== psaB – Photosystem I P700 chlorophyll a apoprotein A2, Glycine max ==

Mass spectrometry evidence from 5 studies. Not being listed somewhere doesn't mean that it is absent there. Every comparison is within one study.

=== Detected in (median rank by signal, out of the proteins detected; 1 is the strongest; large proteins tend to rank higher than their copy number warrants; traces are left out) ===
* leaf	rank 66 of 1800 (4 studies, 33 to 140)
* leaf (Glycine max with Tetranychus urticae)	rank 130 of 840 (1 study)
* root	rank 1200 of 5500 (1 study)

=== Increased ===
* Tetranychus urticae infestation (21 days) vs not infested, in leaves of soybean plants (Glycine max): 4.7× (n=3)